**Equus caballus SH3-domain GRB2-like endophilin B2 (SH3GLB2)**

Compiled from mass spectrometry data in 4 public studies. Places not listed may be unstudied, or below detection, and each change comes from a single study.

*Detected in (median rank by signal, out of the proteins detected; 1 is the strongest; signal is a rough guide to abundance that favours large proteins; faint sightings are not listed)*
* left atrium; rank 1300 of 3100 (3 studies, 1000 to 2100)
* right atrium; rank 1700 of 3900 (2 studies, 1400 to 2100)
* left ventricle; rank 1700 of 3600 (2 studies, 1300 to 2100)
* right ventricle; rank 2200 of 4600 (1 study)
* common digital extensor tendon; rank 2100 of 3800 (1 study)
* deep digital flexor tendon; rank 2100 of 3900 (1 study)
* superficial digital flexor tendon; rank 2500 of 4600 (1 study)